# ALDH1A2, Aldehyde dehydrogenase 1 family member A2, Bos taurus

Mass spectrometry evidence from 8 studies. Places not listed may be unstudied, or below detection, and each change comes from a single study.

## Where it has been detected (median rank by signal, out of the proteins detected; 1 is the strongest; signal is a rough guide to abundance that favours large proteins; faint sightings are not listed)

  arcuate nucleus | #380 of 4300 (1 study)
  anterior pituitary | #430 of 3800 (1 study)
  endometrial epithelial cells | #330 of 1700 (1 study)
  sperm | #1100 of 1700 (3 studies, 920 to 1300)
  testis | #2300 of 4400 (1 study)
  kidney | #3200 of 5200 (1 study)

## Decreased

  anterior pituitary gland of 21-week-old Angus heifer calves; high plane of nutrition vs moderate plane of nutrition: 1.5x (n=12)